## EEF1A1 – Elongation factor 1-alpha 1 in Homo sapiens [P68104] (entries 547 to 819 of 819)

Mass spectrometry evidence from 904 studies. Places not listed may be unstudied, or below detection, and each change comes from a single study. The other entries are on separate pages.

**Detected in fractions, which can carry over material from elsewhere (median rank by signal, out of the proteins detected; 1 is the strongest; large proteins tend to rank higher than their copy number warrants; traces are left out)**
umbilical cord mesenchymal stem cells, extracellular vesicles: #4 of 120 (1 study)
DOK cells, migrasomes: #19 of 2300 (1 study)
Huh7 cells, cytoplasm: #31 of 5700 (1 study)
HepG2 cells, mitochondria: #17 of 1700 (1 study)
fibroblasts, nucleus (Homo sapiens with Murine respirovirus): #34 of 6600 (1 study)
DiFi cells, extracellular nanoparticles: #16 of 1300 (1 study)
Ewing sarcoma xenograft tumors, plasma membrane (Homo sapiens with Mus musculus): #20 of 1800 (1 study)
MOLM-13 cells, mitochondria: #22 of 2100 (1 study)
LNCaP cells, extracellular vesicles: #30 of 3800 (1 study)
786-O cells, extracellular vesicles: #13 of 690 (1 study)
fibroblasts, nucleus: #42 of 6600 (1 study)
JEG-3 cells, extracellular vesicles (Homo sapiens with Zika virus): #21 of 1600 (1 study)
Jurkat cells, extracellular vesicles: #33 of 3600 (1 study)
MHCC97L cells, extracellular vesicles: #21 of 1500 (1 study)
SH-SY5Y cells, mitochondria: #30 of 3000 (1 study)
T24 cells, extracellular matrix: #17 of 880 (1 study)
breast cancer cell lines, culture medium: #22 of 1500 (1 study)
HEK293 cells, polysome fractions 9-10: #35 of 2900 (1 study)
JEG-3 cells, extracellular vesicles: #27 of 1600 (1 study)
stomach, ultrafiltrate fraction (<10 kDa): #14 of 410 (1 study)
PLB-985 cells, extracellular vesicles (Homo sapiens with Aspergillus fumigatus): #27 of 1500 (1 study)
PC-3 cells, membranes: #47 of 4600 (1 study)
lung, soluble fraction: #34 of 2300 (1 study)
PLB-985 cells, extracellular vesicles: #28 of 1500 (1 study)
MHCCLM3 cells, extracellular vesicles: #29 of 1500 (1 study)
MM.1S cells, cell surface: #41 of 2900 (1 study)
16HBE14o- cells, extracellular vesicles: #22 of 830 (1 study)
primary NK cells, extracellular vesicles: #32 of 1700 (1 study)
HEK293 cells, mitochondria: #65 of 6900 (3 studies, 42 to 1800)
H1975 cells, culture medium: #27 of 1200 (1 study)
coronary artery endothelial cells, nucleus: #27 of 1200 (1 study)
RPE-1 cells, culture medium: #9 of 130 (1 study)
Caco-2 cells, membranes: #42 of 2600 (1 study)
MDA-MB-231 cells, extracellular vesicles: #26 of 1000 (4 studies, 15 to 65)
PANC-1 cells, extracellular vesicles: #43 of 2500 (1 study)
neuroblastoma tumoroids, culture medium: #30 of 1200 (1 study)
brain, sarkosyl-insoluble fraction: #43 of 2500 (1 study)
stomach, ultrafiltrate below 10 kDa: #37 of 1700 (1 study)
HCT116 cells, membranes: #50 of 3100 (2 studies, 3 to 97)
HEK293T cells, culture medium: #36 of 1600 (1 study)
HCT116 cells, extracellular vesicles: #23 of 630 (1 study)
T cells, extracellular vesicles: #22 of 560 (1 study)
NCI-H358 cells in decellularized lung scaffold, extracellular matrix extract (Homo sapiens with Rattus norvegicus): #52 of 3000 (1 study)
H2228 cells, culture medium: #35 of 1300 (1 study)
MDA-MB-231 cells, culture medium: #42 of 1900 (2 studies, 16 to 67)
breast fibroblasts, extracellular vesicles: #42 of 1900 (1 study)
A549 cells, culture medium: #52 of 2900 (2 studies, 42 to 63)
H1703 cells, culture medium: #33 of 1100 (1 study)
A3.01 cells, extracellular vesicles: #28 of 770 (1 study)
A549 cells, cytosol (Homo sapiens with Influenza A virus): #16 of 240 (1 study)
RPE1 cells, chromatin: #73 of 4600 (1 study)
A549 cells, cytosol: #16 of 210 (1 study)
glioma cells, extracellular vesicles: #35 of 980 (1 study)
Huh7 cells, nucleus: #73 of 4200 (1 study)
tumoroids, culture medium: #31 of 760 (1 study)
HEp3 xenograft tumor, extracellular matrix (Homo sapiens with Mus musculus): #16 of 180 (1 study)
HCT116 cells, nucleus: #60 of 2500 (2 studies, 56 to 64)
HPDE6-C7 cells, cell-derived extracellular matrix: #29 of 570 (1 study)
H522 cells, culture medium: #45 of 1300 (1 study)
adipocytes, mitochondria: #58 of 2000 (1 study)
HEK293 cells, polysome fractions 11-20: #62 of 2300 (1 study)
HEK293 cells, culture medium: #66 of 2500 (1 study)
3D bone model, culture medium: #65 of 2300 (1 study)
MDA-MB-231 cells, cell surface: #29 of 450 (1 study)
breast, extracellular matrix: #32 of 540 (1 study)
J82 cells, extracellular matrix: #31 of 430 (1 study)
T-47D cells, extracellular vesicles: #40 of 690 (1 study)
HCT116 cells, mitochondria: #66 of 1900 (2 studies, 12 to 120)
U-87 MG cells, extracellular vesicles: #23 of 210 (1 study)
UM-UC-3 cells, extracellular matrix: #42 of 650 (1 study)
skin, cellular extract: #65 of 1500 (1 study)
SW1573 cells, culture medium: #54 of 970 (1 study)
retinal pigment epithelium, mitochondria-enriched fraction: #110 of 4100 (1 study)
plasma cells, cell surface: #100 of 3500 (1 study)
LN-308 cells, culture medium: #58 of 1100 (1 study)
kidney tubulointerstitium, extracellular matrix-enriched fraction: #72 of 1500 (1 study)
MRC-5 cells, membranes: #55 of 870 (1 study)
lung, insoluble fraction: #72 of 1400 (1 study)
lung microvascular endothelial cells, culture medium: #34 of 300 (1 study)
HL-60 cells, nucleus: #72 of 1300 (1 study)
skin, amyloid fibril extract: #87 of 1900 (1 study)
keratinocytes, integrin adhesion complexes: #78 of 1500 (1 study)
placenta, extracellular matrix: #70 of 1100 (1 study)
brain microvessels, microvessels: #86 of 1600 (1 study)
glioblastoma cells, culture medium: #100 of 2300 (1 study)
urine, extracellular vesicles: #91 of 1700 (4 studies, 14 to 750)
AMO-1 cells, cell surface: #130 of 3400 (1 study)
endometrial tumor, extracellular vesicles: #68 of 900 (1 study)
cerebral cortex, sarkosyl-insoluble fraction: #98 of 1800 (1 study)
A549 cells, early endosomes (Homo sapiens with Influenza A virus): #200 of 7400 (1 study)
myotubes, culture medium: #120 of 2500 (1 study)
HUVEC, extracellular vesicles (Homo sapiens with Zika virus): #60 of 660 (1 study)
neutrophils, cytosol: #92 of 1500 (1 study)
frontal cortex, sarkosyl-insoluble fraction: #65 of 720 (1 study)
mesenchymal progenitors, culture medium: #34 of 190 (1 study)
MDA-MB-231 cells, perchloric acid-soluble fraction: #59 of 540 (1 study)
dental pulp stem cells, culture medium: #120 of 2300 (1 study)
H69AR cells, membranes: #74 of 830 (1 study)
wound fluid, peptides below 30 kDa: #27 of 110 (1 study)
NCI-H358 tumoroids, extracellular matrix extract: #130 of 2500 (1 study)
medulloblastoma cell lines, extracellular vesicles: #35 of 180 (1 study)
MRC-5 cells, extracellular vesicles: #77 of 860 (2 studies, 22 to 130)
retina, extracellular vesicles: #94 of 1300 (1 study)
A549 cells, late endosomes (Homo sapiens with Influenza A virus): #220 of 7200 (1 study)
HEK293 cells, chromatin: #180 of 4500 (1 study)
Kelly cells, culture medium: #73 of 690 (1 study)
SW1353 cells, ribosomes: #53 of 360 (1 study)
glomerulus, extracellular matrix-enriched fraction: #91 of 1100 (1 study)
prefrontal cortex, extracellular vesicles: #85 of 820 (1 study)
NB-19 cells, culture medium: #82 of 750 (1 study)
musculoskeletal amyloidoma, Congo red-positive regions: #48 of 260 (1 study)
foreskin fibroblasts, nucleus: #200 of 4500 (1 study)
H1650 cells, culture medium: #81 of 730 (1 study)
angular gyrus, sarkosyl-insoluble fraction: #260 of 7500 (1 study)
HEK293T cells, mitoribosomes: #75 of 580 (1 study)
KU812 cells, RNA-binding proteome: #120 of 1400 (1 study)
DiFi cells, supermeres: #100 of 1100 (2 studies, 18 to 190)
frontal cortex, extracellular matrix: #96 of 900 (1 study)
hippocampus, extracellular vesicles: #95 of 870 (1 study)
HAP1 cells, nucleus: #160 of 2400 (1 study)
subventricular zone, extracellular matrix: #87 of 700 (1 study)
vascular smooth muscle cells, extracellular matrix: #73 of 480 (1 study)
UL3 cells, acid-soluble proteins: #63 of 340 (1 study)
gastric mucus, mucus: #110 of 970 (1 study)
stem cells from human exfoliated deciduous teeth, culture medium: #160 of 2100 (1 study)
HEK293T cells, mitochondria: #190 of 2800 (2 studies, 58 to 320)
omentum, extracellular matrix: #100 of 730 (1 study)
caudate nucleus, extracellular vesicles: #120 of 840 (1 study)
middle frontal gyrus, membranes: #170 of 1700 (1 study)
bronchoalveolar lavage fluid, depleted of abundant proteins: #180 of 1700 (1 study)
aortic valve, extracellular vesicles: #130 of 900 (1 study)
HEK293T cells, polyG inclusions: #100 of 520 (1 study)
cancer-associated fibroblasts, culture medium: #97 of 440 (1 study)
blood vessel organoids, secretome: #100 of 510 (1 study)
lens, urea-insoluble fraction: #94 of 400 (1 study)
HCC4018 cells, culture medium: #180 of 1500 (1 study)
carotid atherosclerotic plaque, extracellular vesicles: #150 of 980 (2 studies, 100 to 190)
skin, soluble ECM extract: #120 of 700 (1 study)
angular gyrus, Sarkosyl-soluble fraction: #300 of 4000 (1 study)
HCC4011 cells, culture medium: #140 of 850 (1 study)
H3255 cells, culture medium: #140 of 840 (1 study)
HEK293F cells, nucleus: #360 of 5100 (1 study)
glomerulus, cellular fraction: #240 of 2300 (1 study)
saliva, extracellular vesicles: #160 of 900 (2 studies, 130 to 190)
cerebrospinal fluid, extracellular vesicles: #120 of 470 (1 study)
NCI-H2081 cells, culture medium: #210 of 1400 (1 study)
aortic valve, core matrisome extract: #150 of 740 (1 study)
bone marrow mesenchymal stromal cells, culture medium: #250 of 1900 (1 study)
WI-26 fibroblasts, culture medium: #260 of 2000 (1 study)
articular cartilage explants, culture medium: #130 of 460 (1 study)
kidney tubulointerstitium, cellular fraction: #290 of 2000 (1 study)
cingulate gyrus, sarkosyl-insoluble fraction: #240 of 1100 (1 study)
HBEC34-KT cells, culture medium: #270 of 1400 (1 study)
HCC4006 cells, culture medium: #210 of 850 (1 study)
hemodialysis filter membrane eluate, eluate: #270 of 1000 (1 study)
lung, extracellular vesicles: #380 of 1800 (1 study)
retina, RIPA buffer extract: #610 of 4600 (1 study)
Brodmann area 39 cortex, sarkosyl-insoluble fraction: #340 of 1200 (1 study)
platelets, secretome: #430 of 1900 (1 study)
metastatic melanoma tissue, extracellular vesicles: #880 of 6000 (1 study)
retina, lysis buffer extract: #820 of 4400 (1 study)
pancreatic cancer cell lines, culture medium: #870 of 4100 (1 study)
white matter, extracellular vesicles: #1000 of 3500 (1 study)

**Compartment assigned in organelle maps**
dense cytosol: MRC-5 cells, fibroblasts
cytoplasm: MRC-5 cells, fibroblasts, HCT116 cells

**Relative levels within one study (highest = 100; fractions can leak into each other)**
HCC38 cells 100, MDA-MB-157 cells 85, SUM149PT cells 75, CAL-51 cells 71, down to MCF7 cells 54
epidermis 100, stratum corneum 64, subcutis 49, dermis 15
COG-LL-319h cells 100, BE-13 cells 71, HPB-ALL cells 67, PEER cells 62, down to MHH-CALL-2 cells 27
COR-L24 cells 100, TT cells 91, SU.86.86 cells 58, KYSE-270 cells 40
PNT2 cells membranes 100, SK-BR-3 cells membranes 45, Caco-2 cells membranes 36
adipocytes 100, white adipose tissue 52, stromal vascular fraction 42
PLC/PRF/5 cells 100, HLE cells 88, HLF cells 84, SNU-387 cells 83, down to PH5CH hepatocytes 47
pancreatic cancer cell lines culture medium 100, lung cancer cell lines culture medium 60, cancer-associated fibroblasts culture medium 58, colorectal cancer cell lines culture medium 55
PLC/PRF/5 cells 100, HLE cells 87, HLF cells 83, HuH-1 cells 82, down to PH5CH cells 47
GIN31 cells 100, GIN28 cells 91, GIN8 cells 70, astrocytes 40
fractions of DiFi cells: extracellular vesicles 100, non-vesicular fraction 23, heavy extracellular vesicles 17
fractions of MDA-MB-231 cells: blebbisomes 100, motile vesicles 99, small extracellular vesicles 69, large extracellular vesicles 42

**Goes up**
CR-1-31-B (10 nM, 36 h) vs DMSO — human A375 melanoma cells — 1.8x (n=4)
CR-1-31-B (10 nM, 36 h) vs DMSO — BRAF-inhibitor-resistant human A375R melanoma cells selected with PLX4032 — 1.8x (n=4)
7 days storage vs immediate processing, citrate tube — large extracellular vesicles isolated from blood plasma of healthy adults — 3.1x (n=3)
COVID-19 patients vs healthy controls — high-abundance-protein-depleted serum from adult humans — 1.4x (n=7)
triple-negative breast tumor vs matched adjacent non-tumor tissue — surgically resected breast tissue from patients with triple-negative breast cancer — 1.8x (n=9)
RS-35d (20 µM, 24 h) vs DMSO vehicle — human BxPC-3 pancreatic ductal adenocarcinoma cells — 1.5x (n=3)
SARS-CoV-2 infection (24 h) vs mock — human Calu-3 cells — 1.4x (n=3)
subarachnoid hemorrhage vs control — cerebrospinal fluid from human patients — 1.8x (n=4)
abasic-modified miR-34a vs negative control siRNA — human HEK293T cells — 1.4x (n=5)
SARS-CoV infection (24 h) vs mock — human Huh7 hepatoma cells — 1.3x (n=3)
classical Hodgkin lymphoma cells vs small lymphocytic lymphoma cells — laser-microdissected cells from FFPE lymph node tissue of a patient with composite lymphoma — 2.6x (n=4, technical repeats)
stimulation (anti-CD3/CD28, IL-12, IL-18, 18 h) vs IL-2 only — IL-2 expanded human MAIT cells isolated from blood and cultured — 1.6x (n=4)
MDA-MB-231 triple-negative breast cancer cells vs non-tumorigenic MCF-10A cells — human MDA-MB-231 breast cancer cells vs human MCF-10A breast epithelial cells — 1.5x (n=9)
ST8Sia2 siRNA silencing vs transfection reagent alone, both infected with T. cruzi — human SH-SY5Y neuroblastoma cells infected with Trypanosoma cruzi — 1.5x (n=3)
7 days after wounding vs 1 day after wounding — full-thickness skin biopsies from leg wounds of healthy older adults — 1.3x (n=14)
GRASP55 knockout vs wild type — secreted proteins in culture medium of human WI-26 fibroblasts — 1.5x (n=4)

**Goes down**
6 Gy irradiation (48 h) vs untreated, in PBRM1 knockout cells — human 1BR3-hTERT immortalized fibroblasts — 1.4x (n=2)
gefitinib (48 h) vs untreated, both with control siRNA — human A431 epidermoid carcinoma cells — 1.8x (n=3)
HIV-1 and SARS-CoV-2 co-infection vs mock — primary human brain astrocytes cultured from healthy cortical tissue — 1.3x (n=3)
TWS119 (7 µmol/L) vs DMSO — chronically stimulated human primary CD8+ T cells expanded in culture — 2x (n=3)
STM METTL3 inhibitor vs DMSO — cultured human cells — 1.4x (n=4)
neoplastic parenchyma vs histologically healthy acinar parenchyma — microdissected parenchymal regions of pancreas from pancreatic ductal adenocarcinoma patients — 1.7x (n=9)
MG132 (from 2 h after infection) vs no MG132, in vaccinia virus infection at 12 h — human HFFF-TERT fibroblasts — 1.5x (n=3)
10 mM FAC with copper vs 10 mM FAC alone — human Huh7 hepatoma cells — 1.6x (n=4)
Ngn2-induced neurons (18 days) vs hiPSCs — human hiPSC-derived Ngn2-induced neurons vs human hiPSCs — 2.4x (n=2)
day 2 vs day 0 of neuronal differentiation — H9 human embryonic stem cells differentiating into induced neurons by NGN2 induction — 1.5x (n=2)
day 4 vs day 0 of neuronal differentiation — H9 human embryonic stem cells differentiating into induced neurons by NGN2 induction — 2.1x (n=2)
day 6 vs day 0 of neuronal differentiation — H9 human embryonic stem cells differentiating into induced neurons by NGN2 induction — 2x (n=2)
day 8 vs day 0 of neuronal differentiation — H9 human embryonic stem cells differentiating into induced neurons by NGN2 induction — 2.1x (n=2); this study has 3 more such comparisons
9 days of differentiation vs undifferentiated iPSCs — human iPSC-derived NGN2-induced glial-free excitatory neurons (igNeurons) differentiated from iPSCs — 2.6x (n=3)
day 40 neurons vs undifferentiated iPSCs — human iPSC-derived NGN2-induced glial-free excitatory neurons (igNeurons) differentiated from iPSCs — 5.9x (n=3)
day 60 vs day 5 of maturation, wild type — human iPSC-derived cardiomyocytes — 1.6x (n=3)
day 17 of differentiation vs day 0 — human induced pluripotent stem cells differentiated into keratinocytes in culture — 1.5x (n=5)
day 10 of neuronal differentiation vs undifferentiated iPSCs — human KOLF2.1J iPSCs differentiated into neurons in culture — 2.1x (n=5)
day 7 of differentiation vs day 0 iPSCs — human Ff-I01 iPSCs differentiated into hepatocyte-like cells in 2D culture — 1.9x (n=3)
day 9 of differentiation vs day 0 iPSCs — human Ff-I01 iPSCs differentiated into hepatocyte-like cells in 2D culture — 1.8x (n=3)
day 11 of differentiation vs day 0 iPSCs — human Ff-I01 iPSCs differentiated into hepatocyte-like cells in 2D culture — 2x (n=3)
day 13 of differentiation vs day 0 iPSCs — human Ff-I01 iPSCs differentiated into hepatocyte-like cells in 2D culture — 2.2x (n=3); this study has 2 more such comparisons
TGF-β1 (48 h) vs untreated — culture medium of human kidney PDGFRβ+ mesenchymal cells — 1.3x (n=3)
TGF-β1 (72 h) vs untreated — culture medium of human kidney PDGFRβ+ mesenchymal cells — 1.3x (n=3)
100 nM CG-428 (2 h) vs DMSO — human KM-12 colorectal cancer cells — 1.5x (n=3)
day 15 of differentiation vs day 0, wild type — human LUHMES cells differentiated towards neurons in culture — 1.7x (n=3)
palbociclib (7 days) vs DMSO, in serum-containing medium — human MDA-MB-231 breast cancer cells — 1.5x (n=2)
ALKAL2 with lorlatinib vs ALKAL2 alone, 24 h — human NB1 neuroblastoma cells — 1.3x (n=2)
acinar cell carcinoma vs normal — formalin-fixed paraffin-embedded pancreas tissue from people — 1.9x (n=9)
pancreatoblastoma vs normal — formalin-fixed paraffin-embedded pancreas tissue from people — 2x (n=9)
pancreatic ductal adenocarcinoma vs normal — formalin-fixed paraffin-embedded pancreas tissue from people — 1.8x (n=9)
5 uM brequinar (24 h) vs DMSO — human PaTu-8902 pancreatic cancer cells — 1.5x (n=3)
500 nM brequinar (7 days) vs DMSO — human PaTu-8902 pancreatic cancer cells — 2.3x (n=3)
5 uM brequinar (7 days) vs DMSO — human PaTu-8902 pancreatic cancer cells — 2.6x (n=3)
500 nM brequinar (24 h) vs DMSO — human PaTu-8988T pancreatic cancer cells — 1.4x (n=3)
5 uM brequinar (24 h) vs DMSO — human PaTu-8988T pancreatic cancer cells — 1.6x (n=3)
differentiated vs undifferentiated, wild type — human SH-SY5Y neuroblastoma cells — 1.6x (n=3)
leiomyosarcoma vs undifferentiated pleomorphic sarcoma — formalin-fixed paraffin-embedded soft tissue sarcoma tumours from patients — 1.6x (n=10)
oxaliplatin vs untreated, both with OGT knockdown — human SW620 colorectal cancer cells — 1.6x (n=3)

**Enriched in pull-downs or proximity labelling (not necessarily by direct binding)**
FLAG-RSK3 pull-down vs empty FLAG vector pull-down — anti-FLAG pull-downs from human 293GP cells — 4.8x (n=3)
NDUFA9 pull-down vs mitochondrial-targeted control, empty vector, DMSO — streptavidin pull-downs of mitochondrial fractions from human cultured cells expressing TurboID (BF) fusions — 2x (n=3)
FLAG-GABARAPL1 Y49A/L50A mutant pull-down vs control — anti-FLAG pull-downs from human HEK293T cells — 3x (n=2)
IFNAR1-TurboID vs Lyn11-GFP-TurboID, no IFN-α2 — streptavidin pull-downs of biotinylated proteins from human MRC-5/hTERT lung fibroblasts expressing TurboID fusions — 2.6x (n=2)
IFNAR1-TurboID vs Lyn11-GFP-TurboID, both with IFN-α2 for 20 min — streptavidin pull-downs of biotinylated proteins from human MRC-5/hTERT lung fibroblasts expressing TurboID fusions — 2x (n=3)
Ac4GalNAz-labelled pull-down vs vehicle (DMSO) pull-down — streptavidin pull-downs of newly synthesized extracellular matrix proteins from human NCI-H358 lung carcinoma cell tumoroids — quantified only in tumoroid Ac4GalNAz (n=4)
mouse anti-ITM2B pull-down vs mouse IgG control — anti-ITM2B immunoprecipitates from post-mortem human retina — 2.4x (n=3, technical repeats)

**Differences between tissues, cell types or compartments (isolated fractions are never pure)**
primary adipocytes vs stromal vascular fraction — Homo sapiens — 2.2x higher (n=7)
nucleus vs cytosol, resting cells — Homo sapiens CD4+ T cells — 5.6x lower (n=3)
membrane/organelle fraction vs cytosol, resting cells — Homo sapiens CD4+ T cells — 3.3x lower (n=3)
heavy EVs vs small EVs — conditioned medium of human DiFi colorectal cancer cells grown in a 3D hollow-fiber bioreactor — 2.5x lower (n=4)
non-vesicular fraction vs small EVs — conditioned medium of human DiFi colorectal cancer cells grown in a 3D hollow-fiber bioreactor — 5.3x lower (n=4)
nuclear vs cytoplasmic fraction, mock-infected — Homo sapiens foreskin fibroblasts — 7x lower (n=3)
HBMEC/ciB vs hCMEC/D3 plasma membrane — Homo sapiens plasma membrane — 1.5x higher (n=3)
nuclear fraction vs cytoplasmic fraction — Homo sapiens HEK293F cells — 10x lower (n=4)
HLE cells vs PH5CH hepatocytes — Homo sapiens — 1.8x higher (n=3)
neurites vs somata, wild-type ZNF804A — Homo sapiens iPSC-derived cortical neurons — 1.5x higher (n=5)
MDA-MB-231 exosomes vs MCF7 exosomes — Homo sapiens extracellular vesicles — 1.8x higher (n=4)
small extracellular vesicles vs cell lysate — human SW480 colorectal cancer cells — 1.9x lower (n=3)
large extracellular vesicles vs cell lysate — human SW480 colorectal cancer cells — 1.7x lower (n=3)
small extracellular vesicles vs cell lysate — human SW620 colorectal cancer cells — 1.9x lower (n=3)

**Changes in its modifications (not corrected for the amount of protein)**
K165 acetylation (P68104): HDAC3 knockout with catalytically inactive HDAC3 vs wild type — human HAP1 cells — 1.5x lower (n=3)
K318 acetylation (P68104): MS-275 (3 µM, 6 h) vs untreated — human HAP1 cells — 1.3x lower (n=3)
K36 acetylation (P68104): MS-275 (3 µM, 24 h) vs untreated — human HAP1 cells — 1.6x lower (n=3)
K36 acetylation (P68104): HDAC3 knockout with catalytically inactive HDAC3 vs wild type — human HAP1 cells — 1.5x lower (n=3)
K376 acetylation (P68104): HDAC3 knockout with catalytically inactive HDAC3 vs wild type — human HAP1 cells — 1.4x higher (n=3)
K392 ubiquitination (diGly remnant on lysine) (P68104): CCNF knockout vs wild type — human SH-SY5Y cells — 3.1x lower (n=4)
K41 acetylation (P68104): HDAC3 knockout with catalytically inactive HDAC3 vs wild type — human HAP1 cells — 1.3x lower (n=3)
K41 GlyGly(K) remnant of ubiquitin and ISG15 conjugation (P68104): ISG15 knockdown vs control — lipid droplets isolated from oleic acid-treated, Mycobacterium tuberculosis-infected human THP-1 macrophages — 3.2x lower (n=3)
K62 acetylation (P68104): HDAC3 knockout with catalytically inactive HDAC3 vs wild type — human HAP1 cells — 1.5x lower (n=3)
S224 phosphorylation (P68104): 10% serum (10 min) vs untreated — human cardiac myocytes (HCM) in culture — 6x higher (n=4)
S300 phosphorylation (P68104): 10% serum (10 min) vs untreated — human cardiac myocytes (HCM) in culture — 1.7x lower (n=4)
S414 phosphorylation (P68104): 10% serum (10 min) vs untreated — human HaCaT cells — 3.2x lower (n=4)
T452 phosphorylation (P68104): vvDD-IL2 vaccinia virus infection vs mock — human PANC-1 pancreatic carcinoma cells — 2.6x lower (n=4)
Y141 phosphotyrosine (P68104): BTK L528W vs wild-type BTK, both DMSO-treated — human TMD8 lymphoma cells expressing BTK — 1.9x higher (n=2)
Y141 phosphotyrosine (P68104): pirtobrutinib vs DMSO in wild-type BTK cells — human TMD8 lymphoma cells expressing BTK — 3x higher (n=2)
Y141 phosphotyrosine (P68104): pirtobrutinib vs DMSO in BTK L528W cells — human TMD8 lymphoma cells expressing BTK — 1.7x higher (n=3)
Y141 tyrosine phosphorylation (P68104): 3-IB-PP1 (15 min) vs DMSO — human TMD8 B-cell lymphoma cells expressing analog-sensitive CSK-T266G — 1.5x lower (n=2)
Y29 tyrosine phosphorylation (P68104): CSK inhibitor (120 min) vs DMSO — human TMD8 B-cell lymphoma cells — 1.5x higher (n=3)
Y418 tyrosine phosphorylation (P68104): CSK inhibitor (120 min) vs DMSO — human TMD8 B-cell lymphoma cells — 1.7x lower (n=3)
Y86 tyrosine phosphorylation (P68104): 3-IB-PP1 (15 min) vs DMSO — human TMD8 B-cell lymphoma cells expressing analog-sensitive CSK-T266G — 1.5x lower (n=2)